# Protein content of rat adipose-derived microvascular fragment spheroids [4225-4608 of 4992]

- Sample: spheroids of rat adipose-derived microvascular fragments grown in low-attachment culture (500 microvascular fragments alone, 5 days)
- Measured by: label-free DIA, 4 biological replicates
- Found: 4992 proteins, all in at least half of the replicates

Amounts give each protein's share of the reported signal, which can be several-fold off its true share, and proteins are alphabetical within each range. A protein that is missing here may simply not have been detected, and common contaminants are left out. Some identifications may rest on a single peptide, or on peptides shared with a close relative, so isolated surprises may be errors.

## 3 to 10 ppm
symbol	description
Abcb8	Mitochondrial potassium channel ATP-binding subunit
Abhd17b	Alpha/beta hydrolase domain-containing protein 17B
Acbd6	Acyl-CoA-binding domain-containing protein 6
Adcy6	Adenylate cyclase type 6
Adgre5	Adhesion G protein-coupled receptor E5
Aebp1	Adipocyte enhancer-binding protein 1
ago-01	Argonaute RISC component 1
Ahcyl2	Adenosylhomocysteinase-like 2
Akap10	A-kinase anchoring protein 10
Akap13	A-kinase anchor protein 13
Akap8	A-kinase anchor protein 8
Aktip	AKT-interacting protein
Angptl2	Angiopoietin-like 2
Ankle2	Ankyrin repeat and LEM domain-containing protein 2
Ankrd13a	Ankyrin repeat domain 13a
Anks1a	Ankyrin repeat and sterile alpha motif domain containing 1A
Arih2	RBR-type E3 ubiquitin transferase
Arsk	Arylsulfatase K
Ash2l	ASH2 like histone lysine methyltransferase complex subunit
Atp1b1	Sodium/potassium-transporting ATPase subunit beta-1
Atp7a	Copper-transporting ATPase 1
Atp9b	Probable phospholipid-transporting ATPase IIB
Atrn	Attractin
Atxn7l3b	Ataxin 7-like 3B
Bcl9l	BCL9 like
Bloc1s4	Biogenesis of lysosomal organelles complex 1 subunit 4
Bmper	BMP-binding endothelial regulator
Bop1	Ribosome biogenesis protein BOP1
Borcs5	BLOC-1-related complex subunit 5
C13h2orf76	Similar to chromosome 2 open reading frame 76
C1galt1	Glycoprotein-N-acetylgalactosamine 3-beta-galactosyltransferase 1
C2cd2l	C2CD2-like
C2h1orf52	Similar to RIKEN cDNA 2410004B18
C5h1orf122	RIKEN cDNA 1110065P20 gene
Carmil1	Capping protein regulator and myosin 1 linker 1
Castor1	Cytosolic arginine sensor for mTORC1 subunit 1
Ccar1	Cell division cycle and apoptosis regulator 1
Ccdc167	Coiled-coil domain-containing protein 167
Ccdc43	Coiled-coil domain-containing protein 43
Ccndbp1	Cyclin-D1-binding protein 1
Cdc123	Translation initiation factor eIF2 assembly protein
Cdc42ep1	Cdc42 effector protein 1
Cdc73	Parafibromin
Cdk14	Cyclin-dependent kinase 14
Cdk2	Cyclin-dependent kinase 2
Cdkn1b	Cyclin dependent kinase inhibitor
Cdkn2b	Cyclin-dependent kinase 4 inhibitor B
Cep43	Centrosomal protein 43
Chac2	Putative glutathione-specific gamma-glutamylcyclotransferase 2
Chmp7	Charged multivesicular body protein 7
Cic	Capicua transcriptional repressor
Cmtm6	CKLF-like MARVEL transmembrane domain containing 6
Cmtm7	CKLF-like MARVEL transmembrane domain containing 7
Cmtr1	Cap-specific mRNA (nucleoside-2'-O-)-methyltransferase 1
Coq8a	Atypical kinase COQ8A, mitochondrial
Cpa1/Cpb1	Carboxypeptidase A1
Crbn	Protein cereblon
Crmp1	Dihydropyrimidinase-related protein 1
Crnkl1	Crooked neck-like protein 1
Ctdnep1	CTD nuclear envelope phosphatase 1
Ctif	CBP80/20-dependent translation initiation factor
Cyp4f6	Cytochrome P450 4F6
Dapk1	non-specific serine/threonine protein kinase
Ddx20	RNA helicase
Ddx21	Nucleolar RNA helicase 2
Dgat1	Diacylglycerol O-acyltransferase 1
Dhx32	DEAH-box helicase 32 (putative)
Diaph2	Diaphanous-related formin 2
Dnaaf5	Dynein, axonemal, assembly factor 5
Dnaja3	DnaJ heat shock protein family (Hsp40) member A3
Dnajb2	DnaJ heat shock protein family (Hsp40) member B2
Dock11	Dedicator of cytokinesis 11
Dph5	diphthine methyl ester synthase
Dtymk	dTMP kinase
Ehd3	EH domain-containing protein 3
Ei24	Etoposide-induced protein 2.4 homolog
Eif2d	Eukaryotic translation initiation factor 2D
Eif5a2	Eukaryotic translation initiation factor 5A
Eml4	EMAP like 4
ENSRNOG00000062438	Importin 11
Erbin	Erbb2 interacting protein
Ercc1	ERCC excision repair 1, endonuclease non-catalytic subunit
Exd2	Exonuclease 3'-5' domain containing 2
Exoc3	Exocyst complex component 3
Exosc10	Exosome complex component 10
Exosc5	Exosome component 5
Exosc8	Exosome component 8
Ext2	Exostosin glycosyltransferase 2
Fam118b	Protein FAM118B
Fam172a	Family with sequence similarity 172, member A
Fastkd2	FAST kinase domain-containing protein 2, mitochondrial
Fblim1	Filamin binding LIM protein 1
Fbxw11	F-box and WD repeat domain containing 11
Fbxw17	F-box and WD-40 domain protein 17
Fcsk	Fucose kinase
Fig4	FIG4 phosphoinositide 5-phosphatase
Fxyd1	Phospholemman
Fzd2	Frizzled-2
Galc	Galactocerebrosidase
Gemin5	Gem (nuclear organelle) associated protein 5
Gmpr	GMP reductase 1
Gne	Bifunctional UDP-N-acetylglucosamine 2-epimerase/N-acetylmannosamine kinase
Gnpat	Dihydroxyacetone phosphate acyltransferase
Gpr176	Probable G-protein coupled receptor 176
Gripap1	GRIP1-associated protein 1
Gtf2e2	Transcription initiation factor IIE subunit beta
Gypc	Glycophorin-C
Hat1	Histone acetyltransferase type B catalytic subunit
Hdhd3	Haloacid dehalogenase-like hydrolase domain-containing protein 3
Heatr5a	HEAT repeat containing 5A
Heatr5b	HEAT repeat containing 5B
Hectd3	HECT domain E3 ubiquitin protein ligase 3
Herc1	HECT and RLD domain containing E3 ubiquitin protein ligase family member 1
Hkdc1	hexokinase
Hmgcs1	Hydroxymethylglutaryl-CoA synthase, cytoplasmic
Hspbap1	HSPB1-associated protein 1
Hyal2	Hyaluronidase-2
Ier3	Immediate early response 3
Ift27	Intraflagellar transport 27
Igf1r	Insulin-like growth factor 1 receptor
Igfbp2	Insulin-like growth factor-binding protein 2
Igsf8	Immunoglobulin superfamily, member 8
Ikbkb	Inhibitor of nuclear factor kappa-B kinase subunit beta
Ints3	Integrator complex subunit 3
Irgq	Immunity-related GTPase Q
Itfg1	T-cell immunomodulatory protein
Itpr3	Inositol 1,4,5-trisphosphate-gated calcium channel ITPR3
Itsn2	Intersectin 2
Iws1	Protein IWS1 homolog
Jak1	Tyrosine-protein kinase
Klhdc4	Kelch domain containing 4
Klhl13	Kelch-like family member 13
Kyat1	Kynurenine--oxoglutarate transaminase 1
L2hgdh	L-2-hydroxyglutarate dehydrogenase
Lama5	Laminin subunit alpha 5
Ldah	Lipid droplet-associated hydrolase
Lemd3	LEM domain containing 3
Limd2	LIM domain-containing protein 2
Lipe	Hormone-sensitive lipase
Lmbrd2	LMBR1 domain containing 2
Lmf1	Lipase maturation factor
LOC120100586	Late cornified envelope protein 1C-like
Lonp2	Lon protease homolog 2, peroxisomal
Lrch3	Leucine rich repeats and calponin homology domain containing 3
Lyar	Cell growth-regulating nucleolar protein
Maip1	m-AAA protease-interacting protein 1, mitochondrial
Mapk8	Mitogen-activated protein kinase 8
Mapkap1	Target of rapamycin complex 2 subunit MAPKAP1
Mark2	Serine/threonine-protein kinase MARK2
Mcm6	DNA replication licensing factor MCM6
Mcmbp	Mini-chromosome maintenance complex-binding protein
Mea1	Male-enhanced antigen 1
Mecr	Enoyl-[acyl-carrier-protein] reductase, mitochondrial
Mettl3	Methyltransferase-like 3
Mff	Mitochondrial fission factor
Mif4gd	MIF4G domain-containing protein
Miga2	Mitoguardin 2
Mknk1	MAP kinase-interacting serine/threonine-protein kinase 1
Mlf2	Myeloid leukemia factor 2
Mmp19	Matrix metallopeptidase 19
Mocs3	Adenylyltransferase and sulfurtransferase MOCS3
Mospd1	Motile sperm domain-containing protein 1
Mrpl23	Large ribosomal subunit protein uL23m
Mrps30	Mitochondrial ribosomal protein S30
Mrps6	Mitochondrial ribosomal protein S6
Mvk	Mevalonate kinase
Myl3	Myosin light chain 3
Naa11	N-alpha-acetyltransferase 11
Nckap1l	NCK associated protein 1 like
Ndufa3	NADH dehydrogenase [ubiquinone] 1 alpha subcomplex subunit 3
Ndufaf3	NADH dehydrogenase [ubiquinone] 1 alpha subcomplex assembly factor 3
Ndufs6l1	NADH dehydrogenase (ubiquinone) Fe-S protein 6
Nemp1	Nuclear envelope integral membrane protein 1
Nfib	Nuclear factor 1
Nfic	Nuclear factor 1
Nherf2	Na(+)/H(+) exchange regulatory cofactor NHE-RF2
Nhp2	Ribonucloprotein
Nid1	Nidogen-1
Nle1	Notchless protein homolog 1
Nolc1	Nucleolar and coiled-body phosphoprotein 1
Nop16	Nucleolar protein 16
Nrp1	Neuropilin-1
Nrp2	Neuropilin-2
Numbl	Numb-like protein
Nup35	Nucleoporin NUP35
Ogfod3	2-oxoglutarate and iron-dependent oxygenase domain-containing protein 3
Olfml3	Olfactomedin-like protein 3
Ormdl3	ORM1-like protein 3
Oxr1	Oxidation resistance protein 1
P80349	Fuctinin-3
Paf1	RNA polymerase II-associated factor 1 homolog
Pafah2	Platelet-activating factor acetylhydrolase 2, cytoplasmic
Palm	Paralemmin-1
Pappa	Pappalysin 1
Parp10	Poly [ADP-ribose] polymerase
Pcdhga5	Protocadherin gamma subfamily A, 1
Pdcd2	Programmed cell death protein 2
Pdcd2l	Programmed cell death 2-like
Pdpk1	3-phosphoinositide-dependent protein kinase 1
Pfkfb3	6-phosphofructo-2-kinase/fructose-2,6-bisphosphatase 3
Phactr4	Phosphatase and actin regulator 4
Phyhipl	Phytanoyl-CoA hydroxylase-interacting protein-like
Pi4k2b	Phosphatidylinositol 4-kinase type 2-beta
Pi4kb	Phosphatidylinositol 4-kinase beta
Pigx	GPI alpha-1,4-mannosyltransferase I, stabilizing subunit
Plaur	Urokinase plasminogen activator surface receptor
Plek	Pleckstrin
Plrg1	Pleiotropic regulator 1
Plxna1	Plexin A1
Poglut2	Protein O-glucosyltransferase 2
Ppil2	RING-type E3 ubiquitin transferase
Ppp1r12c	Protein phosphatase 1 regulatory subunit
Ppp1r9b	Neurabin-2
Ppp2r2d	Serine/threonine-protein phosphatase 2A 55 kDa regulatory subunit B delta isoform
Prkca	Protein kinase C alpha type
Procr	Endothelial protein C receptor
Prpf39	Pre-mRNA processing factor 39
Pspc1	Paraspeckle component 1
Pus1	Pseudouridylate synthase 1 homolog
Q5M951	UPF0688 protein C1orf174 homolog
Rab28	Ras-related protein Rab-28
Rab43	Ras-related protein Rab-43
Rad21	RAD21 cohesin complex component
Ranbp9	RAN binding protein 9
Rbbp6	RB binding protein 6, ubiquitin ligase
Rbks	Ribokinase
Rbm5	RNA-binding protein 5
Rbms3	RNA binding motif, single stranded interacting protein 3
Rdh13	Retinol dehydrogenase 13
Recql	ATP-dependent DNA helicase Q1
Rftn1	Raftlin lipid raft linker 1
RGD1310429	Similar to Protein Njmu-R1
RGD1566085	Pyridoxal kinase
Rgl2	Ral guanine nucleotide dissociation stimulator-like 2
Ric8a	Chaperone Ric-8A
Rint1	RAD50 interactor 1
Rmnd5a	RING-type E3 ubiquitin transferase
Rnaseh2b	Ribonuclease H2 subunit B
Rnf126	RING-type E3 ubiquitin transferase
Rngtt	mRNA-capping enzyme
Rpa3	Replication protein A3
Rpusd2	RNA pseudouridine synthase domain containing 2
Rrm1	Ribonucleoside-diphosphate reductase
RT1-Aw2	Class I histocompatibility antigen, Non-RT1.A alpha-1 chain
S100a16	S100 calcium binding protein A16
Samd9l1	Sterile alpha motif domain-containing protein 9-like
Sash1	SAM and SH3 domain containing 1
Scaf8	SR-related and CTD-associated factor 8
Scrn2	Secernin-2
Serinc3	Serine incorporator 3
Serpinb13	Serpin family B member 13
Sestd1	SEC14 and spectrin domain containing 1
Sft2d3	Vesicle transport protein
Shc1	SHC-transforming protein 1
Slc1a3	Excitatory amino acid transporter 1
Slc30a5	Zinc transporter
Slc36a1	Proton-coupled amino acid transporter 1
Slc37a2	Solute carrier family 37 member 2
Slc38a10	Solute carrier family 38 member 10
Slc39a6	Zinc transporter ZIP6
Slc67a1	Solute carrier family 22 member 18
Slc7a11	Solute carrier family 7 member 11
Smarcad1	SWI/SNF-related matrix-associated actin-dependent regulator of chromatin subfamily A containing DEAD/H box 1
Smarcb1	SWI/SNF-related matrix-associated actin-dependent regulator of chromatin subfamily B member 1
Smc1a	Structural maintenance of chromosomes protein 1A
Snx30	Sorting nexin family member 30
Snx8	Sorting nexin 8
Stc1	Stanniocalcin-1
Sufu	Suppressor of fused homolog
Sugp1	SURP and G-patch domain-containing protein 1
Supv3l1	ATP-dependent RNA helicase SUPV3L1, mitochondrial
Tab1	TGF-beta activated kinase 1/MAP3K7 binding protein 1
Tagln3	Transgelin-3
Tapt1	Transmembrane anterior posterior transformation 1
Tatdn3	TatD DNase domain containing 3
Tbc1d22a	TBC1 domain family, member 22a
Tbc1d2b	TBC1 domain family, member 2B
Tbl1xr1	TBL1X receptor 1
Tcaf2c	Protein FAM115C-like
Tcof1	Treacle ribosome biogenesis factor 1
Telo2	Telomere length regulation protein TEL2 homolog
Ten1	TEN1 subunit of CST complex
Thrap3	Thyroid hormone receptor-associated protein 3
Tigar	TP53 induced glycolysis regulatory phosphatase
Tjp2	Tight junction protein 2
Tle3	Transducin-like enhancer protein 3
Tm7sf3	Transmembrane 7 superfamily member 3
Tmem147	BOS complex subunit TMEM147
Tmem205	Transmembrane protein 205
Tmem259	Transmembrane protein 259
Tmem41b	Transmembrane protein 41B
Tmub1	Transmembrane and ubiquitin-like domain-containing protein 1
Tor3a	Torsin-3A
Tradd	Tumor necrosis factor receptor type 1-associated DEATH domain protein
Trappc9	Trafficking protein particle complex subunit 9
Triap1	TP53 regulated inhibitor of apoptosis 1
Trim21	RING-type E3 ubiquitin transferase
Trim5	Tripartite motif-containing 5
Trmt5	tRNA (guanine(37)-N1)-methyltransferase
Tsc2	Tuberin
Tsen15	tRNA splicing endonuclease subunit 15
Tspan14	Tetraspanin
Tspan2	Tetraspanin-2
Tspan7	Tetraspanin
Ttc27	Tetratricopeptide repeat protein 27
Tubb1	Tubulin beta chain
Tubgcp3	Gamma-tubulin complex component
Txndc15	Thioredoxin domain-containing protein 15
Txnip	Thioredoxin-interacting protein
U2surp	U2 snRNP-associated SURP domain containing
Ube2q1	Ubiquitin conjugating enzyme E2 Q1
Ube2w	Ubiquitin-conjugating enzyme E2 W
Ubp1	Upstream binding protein 1
Ubr5	E3 ubiquitin-protein ligase UBR5
Vhl	von Hippel-Lindau disease tumor suppressor
Vps37a	VPS37A subunit of ESCRT-I
Vps53	Vacuolar protein sorting-associated protein 53 homolog
Wac	WW domain-containing adaptor with coiled-coil
Wars2	tryptophan--tRNA ligase
Wdr45	WD repeat domain phosphoinositide-interacting protein 4
Wdr48	WD repeat-containing protein 48
Wdr70	WD repeat-containing protein 70
Wdr81	WD repeat-containing protein 81
Xab2	Pre-mRNA-splicing factor SYF1
Xrcc1	DNA repair protein XRCC1
Ythdf1	YTH domain-containing family protein
Zc3h7b	Zinc finger CCCH-type containing 7B
Zcchc8	Zinc finger CCHC domain-containing protein 8
Zfand5	AN1-type zinc finger protein 5
Znf830	Zinc finger protein 830

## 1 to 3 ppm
symbol	name
Accs	1-aminocyclopropane-1-carboxylate synthase
Acin1	Apoptotic chromatin condensation inducer 1
Adam15	Disintegrin and metalloproteinase domain-containing protein 15
Afap1	Actin filament-associated protein 1
Camlg	Guided entry of tail-anchored proteins factor CAMLG
Cand2	Cullin-associated NEDD8-dissociated protein 2
Cdk7	Cyclin-dependent kinase 7
Clip1	CAP-Gly domain-containing linker protein 1
Crls1	Cardiolipin synthase (CMP-forming)
Ctso	Cathepsin O
Dpcd	Protein DPCD
ENSRNOG00000064589	Ig-like domain-containing protein
Fam168a	Family with sequence similarity 168, member A
Fam3a	FAM3 metabolism regulating signaling molecule A
Fuca2	Plasma alpha-L-fucosidase
Fundc1	FUN14 domain-containing protein 1
Grk2	Beta-adrenergic receptor kinase 1
Irf9	Interferon regulatory factor 9
LOC100294508	Dyslexia susceptibility 2-like
Luc7l3	LUC7-like 3 pre-mRNA splicing factor
Ly96	Lymphocyte antigen 96
Med23	Mediator of RNA polymerase II transcription subunit 23
Mepce	RNA methyltransferase
Mettl2	tRNA N(3)-methylcytidine methyltransferase
Mtm1	Myotubularin
Optn	Optineurin
P4ha3	Prolyl 4-hydroxylase subunit alpha-3
Parn	Poly(A)-specific ribonuclease PARN
Parp12	Poly (ADP-ribose) polymerase family, member 12
Plekhf2	Pleckstrin homology and FYVE domain containing 2
Polr2g	DNA-directed RNA polymerase II subunit RPB7
Ppm1l	Protein phosphatase, Mg2+/Mn2+ dependent, 1L
Pptc7	Protein phosphatase
Prpf4	Pre-mRNA processing factor 4
Psenen	Gamma-secretase subunit PEN-2
Rabgap1l	RAB GTPase activating protein 1-like
Rfc4	Replication factor C subunit 4
Rnf170	E3 ubiquitin-protein ligase RNF170
Rusf1	RUS family member 1
Sap30bp	SAP30 binding protein
Saraf	Store-operated calcium entry-associated regulatory factor
Sdhaf1	Succinate dehydrogenase assembly factor 1, mitochondrial
Septin6	Septin
Sipa1	Signal-induced proliferation-associated 1
Smg1	non-specific serine/threonine protein kinase
Smg9	Nonsense-mediated mRNA decay factor SMG9
Smyd3	SET and MYND domain containing 3
Srr	Serine racemase
Taok1	Serine/threonine-protein kinase TAO1
Tbpl1	TATA box-binding protein-like 1
Tmem243	Transmembrane protein 243
Trip6	Thyroid hormone receptor interactor 6
Ypel5	Protein yippee-like
Zfp36l2	mRNA decay activator protein ZFP36